## Caenorhabditis elegans FERM domain-containing protein (frm-4)

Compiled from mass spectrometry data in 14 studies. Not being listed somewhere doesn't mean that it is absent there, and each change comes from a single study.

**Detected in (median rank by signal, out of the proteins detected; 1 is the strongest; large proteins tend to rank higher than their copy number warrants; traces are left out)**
- whole organism — rank 1800 of 4400 (2 studies, 1200 to 2400)
- dauer larva — rank 1700 of 3100 (1 study)
- young adult — rank 2800 of 5200 (2 studies, 2600 to 3000)
- whole animal — rank 2900 of 5500 (2 studies, 2200 to 3700)
- whole body — rank 3000 of 5100 (3 studies, 2800 to 3600)

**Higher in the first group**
- whole Caenorhabditis elegans worms; ufd-3 mutant vs wild type: 1.8x (n=3)
- whole adult C. elegans worms; daf-2(e1370) vs wild type, both at day 15 of adulthood: 2.5x (n=4)

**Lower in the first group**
- soluble fraction of lysate from non-synchronized hsp-17 deletion Caenorhabditis elegans heated at 37 °C; added Hsp17 vs no added chaperone: 1.5x (n=4)

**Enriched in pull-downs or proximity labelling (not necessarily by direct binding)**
- streptavidin pull-downs from L4-stage Caenorhabditis elegans worms grown on OP50 with biotin at 25 C; MSTR-1::TurboID pull-down vs wild-type N2 (no TurboID): quantified only in MSTR-1 TurboID (n=3)
- streptavidin pull-downs of biotinylated proteins from whole Caenorhabditis elegans animals; DAF-16::TurboID pull-down vs control line pull-down, wild-type background: 140x (n=3)
- streptavidin pull-downs of biotinylated proteins from whole Caenorhabditis elegans animals; DAF-16::TurboID pull-down in daf-2(e1370) vs control line pull-down: 62x (n=3)
- streptavidin pull-downs of biotinylated proteins from whole L4/young adult Caenorhabditis elegans MP3 strain; SUTU-7::TurboID pull-down vs SEC-61.B TurboID control: 3.3x (n=3)
- streptavidin pull-downs of biotinylated proteins from whole L4/young adult Caenorhabditis elegans MP3 strain; SUTU-7::TurboID pull-down in maco-1 mutant vs SEC-61.B TurboID control: 2.8x (n=3)